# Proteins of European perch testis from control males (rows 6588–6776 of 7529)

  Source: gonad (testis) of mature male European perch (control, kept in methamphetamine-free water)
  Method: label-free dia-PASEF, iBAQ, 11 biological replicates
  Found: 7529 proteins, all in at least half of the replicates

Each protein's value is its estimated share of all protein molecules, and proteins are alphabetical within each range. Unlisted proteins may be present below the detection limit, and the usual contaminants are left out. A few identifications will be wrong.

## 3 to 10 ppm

| gene or accession | protein name |
| --- | --- |
| A0A484BZH7 | Obscurin-like protein 1 |
| A0A484BZM4 | Voltage-dependent L-type calcium channel subunit alpha |
| A0A484BZP6 | Cullin-associated NEDD8-dissociated protein 1 |
| A0A484C1T4 | Kinesin motor domain-containing protein |
| A0A484C659 | EF-hand domain-containing protein |
| A0A484C7Q0 | Uncharacterized protein |
| A0A484C7Z2 | SH3 and multiple ankyrin repeat domains protein 1 |
| A0A484CA54 | Exocyst complex component 8 |
| A0A484CA68 | Insulin-degrading enzyme |
| A0A484CAV7 | Latent-transforming growth factor beta-binding protein 2 |
| A0A484CCV2 | DNA helicase |
| A0A484CEC0 | RNA helicase |
| A0A484CEL7 | Tight junction protein 2a (zona occludens 2) |
| A0A484CF03 | Alpha-type protein kinase domain-containing protein |
| A0A484CH78 | Importin N-terminal domain-containing protein |
| A0A484CIN9 | PH domain-containing protein |
| A0A484CKG1 | Sorting nexin 13 |
| A0A484CKM3 | Desmoplakin SH3 domain-containing protein |
| A0A484CNV9 | non-specific serine/threonine protein kinase |
| A0A484CQ79 | PH domain-containing protein |
| A0A484CSK5 | Ig-like domain-containing protein |
| A0A484CT30 | ITPR-interacting domain-containing protein |
| A0A484CT63 | B-cell lymphoma 9 beta-catenin binding domain-containing protein |
| A0A484CVB9 | UDP-glucose glycoprotein glucosyltransferase 2 |
| A0A484CVS3 | LIM zinc-binding domain-containing protein |
| A0A484CX44 | Autophagy related 2A |
| A0A484CXZ2 | Cadherin-related family member 1 |
| A0A484CZG4 | Voltage-dependent calcium channel beta subunit-associated regulatory protein |
| A0A484CZW7 | Tyrosine-protein kinase |
| A0A484D2S8 | von Willebrand factor |
| A0A484D3F3 | Inositol 1,4,5-trisphosphate receptor |
| A0A484D625 | Uncharacterized protein |
| A0A484D667 | Collagen alpha-1(XX) chain |
| A0A484D6A0 | E3 ubiquitin-protein ligase TRIM33 |
| A0A484D7H4 | Myosin-Ie |
| A0A484D8M5 | RUN and SH3 domain-containing protein 1 |
| A0A484DCF2 | E3 ubiquitin-protein ligase UBR5 |
| A0A484DDF0 | non-specific serine/threonine protein kinase |
| A0A484DGW8 | FYVE, RhoGEF and PH domain-containing protein 5 |
| A0A484DH03 | SLIT-ROBO Rho GTPase-activating protein 3 |
| A0A484DIC8 | procollagen-proline 3-dioxygenase |
| A0A484DJ32 | Eukaryotic translation initiation factor 4 gamma 1 |
| A0A484DJD2 | Uncharacterized protein |
| A0A484DLE4 | phosphatidylinositol-3,4-bisphosphate 4-phosphatase |
| A0A484DPB2 | Cell cycle progression protein 1 |
| A0A6A5DQL1 | Intron-binding protein aquarius |
| A0A6A5DQQ5 | Protein kinase domain-containing protein |
| A0A6A5DWY1 | C2 domain-containing protein |
| A0A6A5DY14 | DNA helicase |
| A0A6A5E0I6 | Dedicator of cytokinesis protein 1 |
| A0A6A5E180 | Nck-associated protein 5 C-terminal domain-containing protein |
| A0A6A5E1P3 | Receptor protein-tyrosine kinase |
| A0A6A5E2C5 | GRIP domain-containing protein |
| A0A6A5E353 | Leucine rich repeat containing 9 |
| A0A6A5E397 | non-specific serine/threonine protein kinase |
| A0A6A5E413 | Dynein axonemal intermediate chain 4 |
| A0A6A5E446 | mitogen-activated protein kinase kinase kinase |
| A0A6A5E500 | Sema domain-containing protein |
| A0A6A5E5D1 | Zonadhesin-like |
| A0A6A5E6M2 | K Homology domain-containing protein |
| A0A6A5E6Z4 | HMG box domain-containing protein |
| A0A6A5EBB4 | SAM domain-containing protein |
| A0A6A5EDD3 | FYVE-type domain-containing protein |
| A0A6A5EF27 | Neurobeachin-like protein 2 |
| A0A6A5EF86 | Helicase-like transcription factor |
| A0A6A5EFF4 | USP domain-containing protein |
| A0A6A5EFR1 | Hexosyltransferase |
| A0A6A5EH29 | E3 ubiquitin-protein ligase |
| A0A6A5EIJ9 | Adhesion G protein-coupled receptor B3 |
| A0A6A5EIY0 | Zinc finger ZZ-type and EF-hand domain-containing protein 1 |
| A0A6A5EJ78 | Roundabout homolog 4 |
| A0A6A5EJW1 | Gelsolin-like domain-containing protein |
| A0A6A5EK85 | PH domain-containing protein |
| A0A6A5ELP4 | FH2 domain-containing protein |
| A0A6A5EN73 | Contactin-associated protein-like 4 |
| A0A6A5EP46 | Neuronal tyrosine-phosphorylated phosphoinositide-3-kinase adapter N-terminal domain-containing protein |
| A0A6A5EP77 | VWFA domain-containing protein |
| A0A6A5EPS7 | Strawberry notch AAA domain-containing protein |
| A0A6A5ESH7 | adenylate cyclase |
| A0A6A5EUL8 | N-acetyltransferase domain-containing protein |
| A0A6A5EUS4 | Ion transport domain-containing protein |
| A0A6A5EVJ5 | Transmembrane protein 132E |
| A0A6A5EWJ4 | Rho-GAP domain-containing protein |
| A0A6A5EXY7 | DNA polymerase |
| A0A6A5EYW0 | Cyclic nucleotide-binding domain-containing protein |
| A0A6A5F0E9 | UBZ1-type domain-containing protein |
| A0A6A5F117 | HMG box domain-containing protein |
| A0A6A5F1W3 | Dopey N-terminal domain-containing protein |
| A0A6A5F2H5 | Macoilin |
| A0A6A5F3B4 | Clu domain-containing protein |
| A0A6A5F578 | Protein kinase domain-containing protein |
| A0A6A5F647 | F-box domain-containing protein |
| A0A6A5F649 | non-specific serine/threonine protein kinase |
| A0A6A5F796 | Peptidase M12B domain-containing protein |
| A0A6A5F8C7 | Activating signal cointegrator 1 complex subunit 3 |
| A0A6A5FAU1 | C2H2-type domain-containing protein |
| A0A6A5FCN5 | FYVE, RhoGEF and PH domain-containing protein 4 |
| A0A6A5FDA8 | Extended synaptotagmin-like protein 1a |
| A0A6A5FGT8 | Chordin |
| A0A6A5FGZ4 | Laminin subunit beta-3 |
| A0A6A5FH00 | CXXC-type domain-containing protein |
| A0A6A5FH66 | SSD domain-containing protein |
| A0A6A5FJ81 | Centriolar coiled-coil protein of 110 kDa |
| A0A6A5FJL8 | RING-type domain-containing protein |
| A0A6A5FJQ3 | Sodium channel protein |
| A0A6A5FKN4 | Alpha-protein kinase 3 |
| A0A6A5FLL5 | Sema domain-containing protein |
| A0A6A5FM79 | C2H2-type domain-containing protein |
| A0A6A5FMT1 | USP domain-containing protein |
| A0A6A5FMU3 | VWFA domain-containing protein |
| A0A6A5FNM6 | Short transient receptor potential channel 4-associated protein |
| A0A6A5FP17 | non-specific serine/threonine protein kinase |
| A0A6A5FQR4 | Rab-GAP TBC domain-containing protein |
| A0A6A5FS96 | Ion transport domain-containing protein |
| A0A6A5FSE9 | SET domain-containing protein |
| EPR50_G00010280 | Peroxisomal ATPase PEX6 |
| EPR50_G00019530 | SH3 domain-containing protein |
| EPR50_G00019670 | C2H2-type domain-containing protein |
| EPR50_G00030240 | PDZ domain-containing protein |
| EPR50_G00036800 | RZ-type domain-containing protein |
| EPR50_G00036980 | RING-type domain-containing protein |
| EPR50_G00058210 | C2H2-type domain-containing protein |
| EPR50_G00066050 | Protein 4.1 |
| EPR50_G00071900 | VWFA domain-containing protein |
| EPR50_G00072070 | BTB domain-containing protein |
| EPR50_G00078030 | Synaptonemal complex protein 2 Spt16M-like domain-containing protein |
| EPR50_G00082290 | SEC7 domain-containing protein |
| EPR50_G00087100 | FYVE, RhoGEF and PH domain-containing protein 6 |
| EPR50_G00094800 | AIG1-type G domain-containing protein |
| EPR50_G00105590 | Cohesin subunit SA |
| EPR50_G00113480 | Enhancer of polycomb homolog |
| EPR50_G00114240 | [histone H3]-trimethyl-L-lysine(27) demethylase |
| EPR50_G00125770 | Oxysterol-binding protein |
| EPR50_G00145610 | C2H2-type domain-containing protein |
| EPR50_G00149060 | RBR-type E3 ubiquitin transferase |
| EPR50_G00163440 | Alpha-1 type I collagen |
| EPR50_G00172400 | FYVE-type domain-containing protein |
| EPR50_G00182730 | Cullin family profile domain-containing protein |
| EPR50_G00188590 | ZZ-type domain-containing protein |
| EPR50_G00194160 | PH domain-containing protein |
| EPR50_G00210750 | Actin interacting protein 3-like C-terminal domain-containing protein |
| EPR50_G00218280 | Rab3 GTPase-activating protein catalytic subunit |
| EPR50_G00225220 | Actin interacting protein 3-like C-terminal domain-containing protein |
| EPR50_G00226760 | G-protein coupled receptors family 2 profile 2 domain-containing protein |
| EPR50_G00234100 | Serine/threonine-protein phosphatase 6 regulatory subunit 2 |
| EPR50_G00234450 | EF-hand domain-containing protein |
| PFLUV_G00004280 | Axin-1 |
| PFLUV_G00007240 | Desmoplakin SH3 domain-containing protein |
| PFLUV_G00007700 | ubiquitinyl hydrolase 1 |
| PFLUV_G00009240 | Ligand-dependent nuclear receptor corepressor-like protein |
| PFLUV_G00015090 | NACHT domain-containing protein |
| PFLUV_G00021620 | Vacuolar protein sorting-associated protein 53 homolog |
| PFLUV_G00023060 | SH2 domain-containing protein |
| PFLUV_G00025510 | Contactin-5 |
| PFLUV_G00032700 | Protogenin |
| PFLUV_G00033970 | Intersectin-2 |
| PFLUV_G00036390 | Microtubule-associated protein 1A |
| PFLUV_G00053910 | DH domain-containing protein |
| PFLUV_G00061920 | Serine/threonine-protein kinase TOR |
| PFLUV_G00064900 | Integrase catalytic domain-containing protein |
| PFLUV_G00071030 | CRAL-TRIO domain-containing protein |
| PFLUV_G00076130 | G-protein coupled receptors family 2 profile 2 domain-containing protein |
| PFLUV_G00082940 | C2H2-type domain-containing protein |
| PFLUV_G00096400 | non-specific serine/threonine protein kinase |
| PFLUV_G00101020 | Inactive serine protease PAMR1 |
| PFLUV_G00107730 | Uncharacterized protein |
| PFLUV_G00130510 | Myosin-7 |
| PFLUV_G00134410 | EMI domain-containing protein |
| PFLUV_G00139820 | NACHT domain-containing protein |
| PFLUV_G00141520 | Inactive dipeptidyl peptidase 10-like |
| PFLUV_G00149020 | Telomere-associated protein Rif1 N-terminal domain-containing protein |
| PFLUV_G00162710 | C2 NT-type domain-containing protein |
| PFLUV_G00165030 | Coiled-coil domain-containing protein 149 |
| PFLUV_G00169470 | FH2 domain-containing protein |
| PFLUV_G00170760 | LRRCT domain-containing protein |
| PFLUV_G00182190 | non-specific serine/threonine protein kinase |
| PFLUV_G00191750 | E3 ubiquitin-protein ligase listerin |
| PFLUV_G00202980 | Tyrosine-protein phosphatase non-receptor type 13 |
| PFLUV_G00210930 | Protein kinase domain-containing protein |
| PFLUV_G00216500 | Uncharacterized protein |
| PFLUV_G00221580 | Glutamate receptor |
| PFLUV_G00231860 | USP domain-containing protein |
| PFLUV_G00236170 | Rap-GAP domain-containing protein |
| PFLUV_G00237940 | BHLH domain-containing protein |
| PFLUV_G00242880 | Mediator of RNA polymerase II transcription subunit 1 |
| PFLUV_G00251950 | ITPR-interacting domain-containing protein |
| PFLUV_G00260080 | FERM domain-containing protein |
| PFLUV_G00265900 | Kinesin-like protein |
| PFLUV_G00274240 | HECT-type E3 ubiquitin transferase |